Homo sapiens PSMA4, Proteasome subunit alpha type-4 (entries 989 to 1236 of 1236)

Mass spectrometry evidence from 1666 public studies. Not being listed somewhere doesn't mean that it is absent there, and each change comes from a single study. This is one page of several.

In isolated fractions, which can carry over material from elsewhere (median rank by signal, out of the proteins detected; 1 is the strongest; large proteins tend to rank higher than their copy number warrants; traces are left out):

• neutrophils, cytosol | #230 of 1500 (1 study)
• THP-1 macrophages, culture medium | #200 of 1100 (2 studies, 180 to 220)
• fibroblasts, cytosol | #470 of 6100 (1 study)
• induced pluripotent stem cells, culture medium | #240 of 1600 (1 study)
• SiHa cells, cytoplasm | #280 of 2200 (1 study)
• MDA-MB-231 cells, extracellular vesicles | #260 of 1800 (5 studies, 180 to 580)
• COLO 205 cells, culture medium | #290 of 2200 (1 study)
• lung, soluble fraction | #290 of 2300 (1 study)
• A431 cells, culture medium | #210 of 1100 (1 study)
• nasal epithelial cells, mucus | #390 of 4000 (1 study)
• pancreatic stellate cells, culture medium | #290 of 2100 (1 study)
• endometrial tumor, extracellular vesicles | #190 of 900 (1 study)
• keratinocytes, culture medium | #260 of 1600 (1 study)
• HL-60 cells, SMA-resistant membranes | #240 of 1400 (1 study)
• HepG2 cells, culture medium | #220 of 1100 (1 study)
• activated naive B cells, cytoplasm | #160 of 560 (1 study)
• PANC-1 cells, culture medium | #310 of 2200 (2 studies, 280 to 340)
• SUIT-2 cells, culture medium | #290 of 1900 (1 study)
• JEG-3 cells, extracellular vesicles (Homo sapiens with Zika virus) | #270 of 1600 (1 study)
• dental pulp stem cells, culture medium | #320 of 2300 (1 study)
• Huh7 cells, cytoplasm | #520 of 5700 (1 study)
• OMM2.5 cells, extracellular vesicles | #270 of 1600 (1 study)
• U2OS cells, mitochondria-enriched membranes | #440 of 3900 (1 study)
• K562 cells, lysosomal insoluble fraction | #430 of 3600 (1 study)
• HAP1 cells, mitochondria | #380 of 2700 (1 study)
• kidney organoids, cellular fraction | #470 of 4100 (1 study)
• brain microvascular endothelial cells, extracellular vesicles | #280 of 1500 (2 studies, 270 to 300)
• MIA PaCa-2 cells, membranes | #350 of 2300 (1 study)
• HNSCC cell lines, culture medium | #400 of 3000 (1 study)
• fetal cortex cerebroids, cellular CHAPS-soluble fraction | #380 of 2700 (1 study)
• THP-1 cells, culture medium | #330 of 2000 (1 study)
• MDA-MB-231 cells, membranes | #490 of 4300 (1 study)
• colorectal cancer organoids, culture medium | #450 of 3700 (1 study)
• HEK293F cells, nucleus | #540 of 5100 (1 study)
• amniotic epithelial cells, culture medium | #230 of 890 (1 study)
• Expi293F cells, extracellular vesicles | #410 of 2900 (1 study)
• K562 cells, lysosomes | #470 of 3700 (1 study)
• stem cells from human exfoliated deciduous teeth, culture medium | #360 of 2100 (1 study)
• umbilical vein endothelial cells, mitochondria | #420 of 2900 (1 study)
• blood plasma, extracellular vesicles | #240 of 930 (3 studies, 200 to 580)
• Caco-2 cells, culture medium | #360 of 2100 (2 studies, 360 to 370)
• neuroblastoma xenograft, plasma membrane | #520 of 4300 (1 study)
• HEK293T cells, culture medium | #320 of 1600 (1 study)
• JEG-3 cells, extracellular vesicles | #320 of 1600 (1 study)
• cancer-associated fibroblasts, culture medium | #510 of 4100 (1 study)
• tumoroids, culture medium | #220 of 760 (1 study)
• U937 cells, culture medium | #370 of 2100 (1 study)
• cerebral organoids, extracellular vesicles | #290 of 1300 (1 study)
• pancreatic cancer cell lines, culture medium | #440 of 2900 (2 studies, 440 to 450)
• HBEC34-KT cells, culture medium | #580 of 5000 (1 study)
• HEK293 cells, nucleus | #290 of 1200 (1 study)
• AsPC-1 cells, culture medium | #300 of 1300 (1 study)
• HIPEC cells, extracellular vesicles (Homo sapiens with Human betaherpesvirus 5) | #400 of 2300 (1 study)
• bone marrow mesenchymal stromal cells, culture medium | #370 of 1900 (1 study)
• RPE1 cells, DNA-protein cross-links | #390 of 2200 (1 study)
• blood serum, depleted of abundant proteins | #290 of 1200 (1 study)
• umbilical vein endothelial cells, mitochondria (Homo sapiens with Acinetobacter baumannii) | #430 of 2600 (1 study)
• HEK293 cells, soluble fraction | #560 of 4300 (1 study)
• monocyte-derived macrophages, culture medium | #260 of 930 (1 study)
• IMR-90 cells, insoluble fraction | #740 of 7300 (1 study)
• MDA-MB-468 cells, culture medium | #430 of 2400 (1 study)
• IMR-5 cells, plasma membrane | #580 of 4500 (1 study)
• HS-5 cells, culture medium | #380 of 1900 (1 study)
• primary hepatocytes, culture medium | #260 of 870 (1 study)
• MDA-MB-231 cells, culture medium | #460 of 2700 (3 studies, 160 to 520)
• NLF cells, plasma membrane | #590 of 4300 (1 study)
• retina, RIPA buffer extract | #610 of 4600 (1 study)
• breast cancer bone metastatic cells, Dact1 condensates | #300 of 1100 (1 study)
• amniotic mesenchymal stem cells, culture medium | #290 of 970 (1 study)
• blood plasma, depleted of abundant proteins | #520 of 3000 (3 studies, 210 to 1400)
• HT-29 cells, extracellular vesicles | #460 of 2300 (1 study)
• brain, sarkosyl-insoluble fraction | #480 of 2500 (1 study)
• fibroblasts, culture medium | #350 of 1300 (1 study)
• HCT116 cells, extracellular vesicles | #420 of 1800 (1 study)
• MDA-MB-231 cells, nucleus | #670 of 4600 (1 study)
• MEG-01 cells, secretome | #480 of 2300 (1 study)
• bronchoalveolar lavage fluid, depleted of abundant proteins | #420 of 1700 (1 study)
• U2OS cells, mitochondrial membranes | #620 of 3600 (1 study)
• HCC4018 cells, culture medium | #400 of 1500 (1 study)
• adipocytes, culture medium | #410 of 1600 (1 study)
• HEK293 cells, polysome fractions 9-10 | #560 of 2900 (1 study)
• H522 cells, culture medium | #370 of 1300 (1 study)
• angular gyrus, sarkosyl-insoluble fraction | #910 of 7500 (1 study)
• HIPEC cells, extracellular vesicles | #510 of 2200 (1 study)
• HCT116 cells, nucleus | #580 of 2900 (2 studies, 540 to 630)
• U2OS cells, microtubule-enriched residue | #580 of 2800 (1 study)
• HCT116 cells, cytoplasm | #600 of 3000 (2 studies, 440 to 750)
• NCI-H2081 cells, culture medium | #420 of 1400 (1 study)
• NBL-S cells, plasma membrane | #760 of 4800 (1 study)
• HEK293F cells, sucrose cushion pellet | #500 of 2000 (1 study)
• KE-37 cells, centrosomes | #610 of 3000 (1 study)
• kidney organoids, extracellular matrix | #660 of 3500 (1 study)
• HL-60 cells, nucleus | #480 of 1900 (1 study)
• white matter, extracellular vesicles | #660 of 3500 (1 study)
• liver, microsomes | #700 of 3800 (1 study)
• SH-SY5Y cells, plasma membrane | #770 of 4600 (1 study)
• C91/PL cells, virions (Homo sapiens with Human T-lymphotropic virus 1) | #520 of 2100 (1 study)
• ascites, extracellular vesicles | #570 of 2400 (2 studies, 350 to 800)
• 16HBE14o- cells, microvesicles (Homo sapiens with Mycobacteroides abscessus) | #800 of 4500 (1 study)
• BEAS-2B cells, nucleus | #730 of 3600 (1 study)
• NB-EBC1 cells, plasma membrane | #870 of 5000 (1 study)
• SW480 cells, extracellular vesicles | #560 of 2000 (1 study)
• glomerulus, cellular fraction | #600 of 2300 (1 study)
• HCT116 cells, membranes | #770 of 3800 (1 study)
• fibroblasts, mitochondria-enriched membranes | #700 of 3100 (1 study)
• induced pluripotent stem cells, mitochondria-enriched membranes | #750 of 3300 (1 study)
• MOLM-14 cells, extracellular vesicles | #700 of 2800 (1 study)
• HEK293T cells, lysosomes | #680 of 2600 (1 study)
• virions (Human betaherpesvirus 5 with Homo sapiens) | #710 of 2800 (1 study)
• SK-N-BE(2)-C cells, plasma membrane | #970 of 4900 (1 study)
• T128 cells, cell surface | #750 of 2800 (1 study)
• KG-1a cells, SMA-resistant membranes | #740 of 2700 (1 study)
• SK-N-AS cells, plasma membrane | #960 of 4400 (1 study)
• cerebral cortex, synaptoneurosomes | #1100 of 5400 (1 study)
• iPSC-derived astrocytes, extracellular vesicles | #890 of 3600 (1 study)
• 16HBE14o- cells, microvesicles | #920 of 3800 (1 study)
• SU-DHL-5 cells, chromatin | #880 of 3400 (1 study)
• iPSC-derived astrocytes, culture medium | #860 of 3100 (1 study)
• HEK293 cells, nucleoplasm | #990 of 4000 (1 study)
• AMO-1 cells, cell surface | #920 of 3400 (1 study)
• fibroblasts, nucleus (Homo sapiens with Murine respirovirus) | #1300 of 6600 (1 study)
• fibroblasts, nucleus | #1300 of 6600 (1 study)
• brain white matter, myelin | #1200 of 4600 (1 study)
• iPSC-derived cardiac fibroblast matrix, decellularized extracellular matrix | #1400 of 5700 (1 study)
• fibroblasts, organelles | #2000 of 6700 (1 study)
• engineered vascular tissue, ECM-enriched extract (guanidine) | #2300 of 7800 (1 study)
• glioblastoma cells, mitochondria-associated membranes | #2200 of 7500 (1 study)

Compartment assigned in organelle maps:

• proteasome | U2OS cells, Flp-In 293 cells, HEK293 cells, iPSC-CMs, CFBE41o- cells, A549 cells
• cytoplasm | MRC-5 cells, fibroblasts

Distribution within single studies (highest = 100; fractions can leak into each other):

• induced pluripotent stem cells 100, neural progenitor cells 65, cortical neurons 45
• U-937 cells 100, SD-1 cells 98, Mono-Mac-6 cells 88, MM1 cells 86, down to ML-2 cells 36
• HPAC cells 100, AsPC-1 cells 65, PANC-1 cells 61, Panc 10.05 cells 60, down to SW1990 cells 40
• GIN31 cells 100, GIN8 cells 62, GIN28 cells 50, astrocytes 39
• GIN28 cells membranes 100, astrocytes membranes 58, GIN8 cells membranes 47, GIN31 cells membranes 42
• PANC-1 cells 100, PANC-1 and stellate cell co-culture 91, pancreatic stellate cells 21
• red blood cells 100, reticulocytes 62, bone marrow reticulocytes 28
• fractions of neural stem cells: cytosol 100, whole 92, nucleus 26
• fractions of DiFi cells: heavy extracellular vesicles 100, non-vesicular fraction 68, extracellular vesicles 9
• fractions of HEK293T cells: microsomes 100, whole 62, REEP5-positive ER membrane vesicles 33
• fractions of MDA-MB-231 cells: large extracellular vesicles 100, blebbisomes 81, motile vesicles 66, small extracellular vesicles 25

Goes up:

• term vs second trimester gestation [extracellular vesicles isolated from human amniotic fluid]: 2.2× (n=6)
• COVID-19 patients vs healthy controls [high-abundance-protein-depleted serum from adult humans]: 1.6× (n=7)
• RS-35d (20 µM, 24 h) vs DMSO vehicle [human BxPC-3 pancreatic ductal adenocarcinoma cells]: 3× (n=3)
• TNFa-mix vs untreated [human Caco-2 cells]: 1.6× (n=6)
• SARS-CoV-2 infection (24 h) vs mock [human Calu-3 cells]: 1.5× (n=3)
• complicated lesion vs atheromatous plaque [human carotid artery tissue]: quantified only in Complicated lesion (n=5)
• 0.1% blood spike-in vs no blood [cerebrospinal fluid from human donors]: 7.7× (n=4)
• 1% blood spike-in vs no blood [cerebrospinal fluid from human donors]: 69× (n=4)
• subarachnoid hemorrhage vs control [cerebrospinal fluid from human patients]: 1.4× (n=4)
• interferon gamma (600 ng/ml, 48 h) vs DMSO vehicle control [colorectal cancer patient-derived organoid cells expanded in culture]: 1.5× (n=3)
• 3D bioreactor vs 2D plate culture, supermeres [conditioned medium of human DiFi colorectal cancer cells]: 5.1× (n=3)
• cerebral amyloid angiopathy vs non-demented controls (Braak 0-3) [frontal cortex tissue homogenates from human donors]: 1.5× (n=5)
• heat shock vs control [crude chromatin fraction of human HEK293 cells]: 5.6× (n=3)
• heat shock followed by recovery vs control [crude chromatin fraction of human HEK293 cells]: 4.9× (n=3)
• Httex1 72Q vs Httex1 16Q [urea-soluble insoluble fraction of human HEK293 cells transfected with huntingtin exon 1 constructs]: 8.6× (n=3)
• Httex1 72Q-GFP vs GFP alone [urea-soluble insoluble fraction of human HEK293 cells transfected with huntingtin exon 1 constructs]: 12× (n=3)
• MG132 vs untreated, in wild type [mitochondria isolated from human HEK293 cells]: 1.9× (n=3)
• MG132 vs DMSO in complete medium [human HEK293T cells]: 1.8× (n=4)
• MG132 vs DMSO in cysteine-free medium [human HEK293T cells]: 2.7× (n=4)
• MLN4924 vs DMSO in cysteine-free medium [human HEK293T cells]: 1.6× (n=4)
• HNF4A DNA-binding domain deletion vs wild type, at day 16 [immature hepatocytes (day 16 of differentiation) derived from human embryonic stem cells]: 1.5× (n=4)
• ATG12 knockout vs wild type [day-12 induced neurons derived from human H9 embryonic stem cells]: 1.5× (n=3)
• Crohn's disease vs healthy control [intestinal biopsies (ileum or colon) from newly diagnosed, treatment-naive patients and healthy controls]: 2.1× (n=67)
• ATP6V1E1 knockdown vs non-targeting control [lysosomes isolated by Lyso-IP from human K562 CRISPRi cells (total lysosomal extract)]: 1.5× (n=3)
• differentiation day 4 (96 h) vs proliferating myoblasts (day -1) [immortalized human KM155C25 skeletal muscle satellite cells]: 1.5× (n=3)
• palbociclib (7 days) vs DMSO [serum-free culture medium of human MDA-MB-231 breast cancer cells]: 1.4× (n=3)
• Plasmax vs DMEM culture medium [human MDA-MB-231BR breast cancer cells]: quantified only in Plasmax (n=3)
• 100 nM crenolanib vs DMSO control [extracellular vesicles secreted by human MOLM-14 acute myeloid leukemia cells]: 1.3× (n=3)
• 10 nM crenolanib plus 50 nM HPI-1 vs DMSO control [extracellular vesicles secreted by human MOLM-14 acute myeloid leukemia cells]: 1.3× (n=3)
• crenolanib vs PDGFB [conditioned medium of human pancreatic stellate cells]: 1.7× (n=3)
• formic acid vs water resuspension of the pellet [proteinase K-resistant amyloid-enriched pellet from human RT4 bladder cancer cells]: 6.6× (n=3)
• lesional vs normally looking skin of psoriasis patients [skin biopsies of human volunteers and psoriasis patients]: 2× (n=5)
• abrocitinib 4 weeks vs before treatment, lesional skin [skin tape strips from adults with moderate-to-severe atopic dermatitis, abrocitinib arm]: 2× (n=11)
• Sjögren's syndrome dry eye vs healthy subjects [tear fluid collected on Schirmer strips from human adults]: 1.7× (n=6)
• H2O2 (20 min) vs untreated [chromatin fraction of human U2OS cells]: 1.6× (n=4)
• H2O2 (60 min) vs untreated [chromatin fraction of human U2OS cells]: 2× (n=4)
• reconditioning with whole blood vs decellularized [tissue-engineered human veins]: 1.3× (n=15)
• etoposide-resistant WERI-ETOR vs parental WERI-RB1 [human WERI-RB1 retinoblastoma cells]: 1.5× (n=5)

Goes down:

• dBET6-resistant vs parental [human A1847 ovarian cancer cells]: 1.5× (n=4)
• thalidomide-degrader-resistant vs parental [human A1847 ovarian cancer cells]: 1.6× (n=4)
• interferon alpha (500 U/mL, 16 h) vs untreated, in eGFP-expressing cells [human A549 cells with doxycycline-induced expression of a V5-tagged protein]: 1.6× (n=3)
• 4 months after COVID-19 vs acute phase [serum from human adults depleted of abundant proteins]: 2.5× (n=16)
• adipogenic differentiation (14 days) vs undifferentiated [human bone marrow-derived mesenchymal stromal cells expanded in culture]: 1.8× (n=5)
• bone marrow (immature) reticulocytes vs circulating reticulocytes [human bone marrow reticulocytes vs human circulating reticulocytes isolated from peripheral blood]: 2.3× (n=4)
• development group (neonates and infants) vs children and adults [brain microvessels isolated from post-mortem human cortex]: 2.6× (n=10)
• wild-type anastellin (30 µM, 24 h) vs untreated [conditioned basal media from primary human coronary artery smooth muscle cells]: 4.7× (n=3)
• L37AY40A mutant anastellin (30 µM, 24 h) vs untreated [conditioned basal media from primary human coronary artery smooth muscle cells]: 1.9× (n=3)
• cortical organoids (BrainPhys medium) vs undifferentiated iPSCs [10-week cortical organoids differentiated from human induced pluripotent stem cells vs human induced pluripotent stem cells (UCLiOO017-A-1 line)]: 1.8× (n=3)
• STM METTL3 inhibitor vs DMSO [secreted proteins in conditioned medium of cultured human cells]: 2× (n=4)
• UVA irradiation (7 days) vs unirradiated [primary normal human epidermal keratinocytes (NHEK) expanded in culture]: 2.7× (n=3)
• cPDS vs untreated [human HEK293T cells]: 1.6× (n=5)
• MERS-CoV infection (24 h) vs mock [human Huh7 hepatoma cells]: 1.4× (n=3)
• Ngn2-induced neurons (18 days) vs hiPSCs [human hiPSC-derived Ngn2-induced neurons vs human hiPSCs]: 1.8× (n=2)
• day 9 of differentiation vs day 0 iPSCs [human Ff-I01 iPSCs differentiated into hepatocyte-like cells in 2D culture]: 1.4× (n=3)
• day 11 of differentiation vs day 0 iPSCs [human Ff-I01 iPSCs differentiated into hepatocyte-like cells in 2D culture]: 1.7× (n=3)
• day 13 of differentiation vs day 0 iPSCs [human Ff-I01 iPSCs differentiated into hepatocyte-like cells in 2D culture]: 2× (n=3)
• day 17 of differentiation vs day 0 iPSCs [human Ff-I01 iPSCs differentiated into hepatocyte-like cells in 2D culture]: 3.8× (n=2)
• day 21 of differentiation vs day 0 iPSCs [human Ff-I01 iPSCs differentiated into hepatocyte-like cells in 2D culture]: 2.4× (n=3)
• TGF-β1 (96 h) vs untreated [culture medium of human kidney PDGFRβ+ mesenchymal cells]: 1.4× (n=3)
• hepatocellular carcinoma tumor vs adjacent non-tumor tissue [liver tissue from patients with hepatocellular carcinoma]: 1.6× (n=124)
• hepatocellular carcinoma tumor vs adjacent non-tumorous liver [immune cell-depleted cell pellets (tumor, hepatocyte and stromal cells) from liver tissue of patients with hepatocellular carcinoma]: 1.8× (n=29)
• fixed for 24 h (1) vs fresh [single human MDA cells]: 1.5× (n=19)
• doxycycline-induced CDS2 knockout vs DMSO vehicle [human OMM2.5 uveal melanoma cells expressing Cas9 with a doxycycline-inducible CDS2 sgRNA]: 2.5× (n=3)
• blood frozen at -80 °C for 21 days vs fresh, ghosts [hemoglobin-depleted erythrocyte ghosts from human donor blood]: 57× (n=3)
• blood frozen at -80 °C for 21 days vs fresh, extruded vesicles [erythrocyte membrane vesicles extruded from ghosts of human donor erythrocytes]: 71× (n=3)
• blood frozen at -80 °C for 21 days vs fresh, ultracentrifuged vesicles [erythrocyte membrane vesicles from human donor erythrocytes, purified by ultracentrifugation on a citrate cushion]: 52× (n=3)
• day 8 vs day 0 of neuronal induction, 3D culture [human ReNcell neural stem cells differentiated into neurons]: 1.3× (n=2)
• day 18 vs day 0 of neuronal induction, 3D culture [human ReNcell neural stem cells differentiated into neurons]: 1.6× (n=2)
• retinoic acid in 10% FBS for 6 days vs undifferentiated [human SH-SY5Y neuroblastoma cells]: 1.5× (n=3)
• FB23-2 (8 µM, 24 h) vs DMSO [patient-derived SU-DIPGXIII diffuse midline glioma cells]: 2.2× (n=3)
• temozolomide for 6 days vs untreated [human U251 glioblastoma cells under continuous temozolomide treatment]: 1.6× (n=5)

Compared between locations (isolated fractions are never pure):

• late vs early endosomes, infected without amphotericin B [Homo sapiens A549 cells]: 1.8× higher (n=3)
• density fraction 4 (endo-lysosomal-enriched EVs) vs fraction 1 (plasma membrane-enriched EVs) [extracellular vesicles isolated by density gradient from postmortem brain tissue of individuals with Alzheimer's disease]: 2× lower (n=8)
• CAF secretome vs colorectal cancer cell secretome [Homo sapiens culture medium]: 1.4× lower (n=9)
• nucleus vs cytosol, resting cells [Homo sapiens CD4+ T cells]: 2.8× lower (n=3)
• membrane/organelle fraction vs cytosol, resting cells [Homo sapiens CD4+ T cells]: 1.7× lower (n=3)
• nucleus vs cytoplasm in mock-infected cells [Homo sapiens cultured cells]: 7.6× lower (n=4)
• exomeres vs extracellular vesicle pellet, 2D culture [conditioned medium of human DiFi colorectal cancer cells]: 3× higher (n=3)
• supermeres vs extracellular vesicle pellet, 2D culture [conditioned medium of human DiFi colorectal cancer cells]: 6.8× lower (n=3)
• exomeres vs extracellular vesicle pellet, 3D culture [conditioned medium of human DiFi colorectal cancer cells]: 3.2× higher (n=3)
• supermeres vs extracellular vesicle pellet, 3D culture [conditioned medium of human DiFi colorectal cancer cells]: 2.6× lower (n=3); this study has 2 more such comparisons
• epithelium overlying fibroblastic foci vs IPF alveoli [laser-capture microdissected formalin-fixed lung tissue from humans]: 2.8× lower (n=11)
• nuclear vs cytoplasmic fraction, mock-infected [Homo sapiens foreskin fibroblasts]: 1.9× higher (n=3)
• nuclear fraction vs cytoplasmic fraction [Homo sapiens HEK293F cells]: 1.8× lower (n=4)
• microsomes vs cell lysate [human HEK293T cells expressing cleavable epitope-tagged REEP5]: 1.6× higher (n=3)
• microsomes vs cell lysate [human HEK293T cells expressing cleavable epitope-tagged SEC61b]: 1.5× higher (n=3)
• MDA-MB-231 exosomes vs MCF7 exosomes [Homo sapiens extracellular vesicles]: 3.2× higher (n=4)
• MoVes vs small EVs [extracellular vesicles from human MDA-MB-231 breast cancer cells]: 2.8× higher (n=3)
• extracellular vesicle fraction vs soluble factor fraction [serum-free conditioned medium of human MRC5 lung fibroblasts]: 4.6× lower (n=5)
• nucleus vs whole cell input [human neural stem cells]: 3.2× lower (n=4)
• nucleus vs cytosol [human neural stem cells]: 3.8× lower (n=4)
• PC3 vs 22RV1 cells, both vehicle controls in full medium [Homo sapiens]: 1.9× higher (n=2)
• large EVs vs small EVs, both from non-demented controls [Homo sapiens prefrontal cortex]: 2.1× lower (n=3, technical repeats)
• RKO cells vs iPSCs [Homo sapiens]: 1.3× higher (n=3)
• small extracellular vesicles vs cell lysate [human SW480 colorectal cancer cells]: 3.2× lower (n=3)
• large extracellular vesicles vs cell lysate [human SW480 colorectal cancer cells]: 2.5× lower (n=3)
• small membrane-bound remnants vs cell lysate [human SW480 colorectal cancer cells]: 4.9× lower (n=3)
• small extracellular vesicles vs cell lysate [human SW620 colorectal cancer cells]: 12× lower (n=3)
• large extracellular vesicles vs cell lysate [human SW620 colorectal cancer cells]: 3.4× lower (n=3)
• small membrane-bound remnants vs cell lysate [human SW620 colorectal cancer cells]: 2.7× lower (n=3)

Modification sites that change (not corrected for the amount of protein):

• K176 ubiquitination (GlyGly-Lys) (P25789): SARS-CoV-2 infection (24 h) vs mock [human A549-ACE2 cells]: 1.9× lower (n=4)
• K231 ubiquitination (GlyGly-Lys) (P25789): SARS-CoV-2 infection (24 h) vs mock [human A549-ACE2 cells]: 1.8× lower (n=4)
• K231 GlyGly(K) remnant of ubiquitin and ISG15 conjugation (P25789): ISG15 knockdown vs control [lipid droplets isolated from oleic acid-treated, Mycobacterium tuberculosis-infected human THP-1 macrophages]: 2.1× higher (n=3)
• K238 acetylation (P25789): HDAC3 knockout with catalytically inactive HDAC3 vs wild type [human HAP1 cells]: 1.6× lower (n=3)
• K246 acetylation (P25789): HDAC3 knockout with catalytically inactive HDAC3 vs wild type [human HAP1 cells]: 1.4× lower (n=3)
• S13 phosphorylation (P25789): 30 min anti-IgM stimulation vs unstimulated, both with DMSO solvent [human BL-2 Burkitt lymphoma cells]: 2.1× lower (n=2)
• S13 phosphorylation (P25789): 8 days vs 0 min of differentiation [human pluripotent stem cells differentiating into cerebral organoids]: 1.5× lower (n=4)
• S13 phosphorylation (P25789): LB-100 (4 µM, 12 h) vs untreated [human SW-480 colorectal adenocarcinoma cells]: 2× higher (n=4)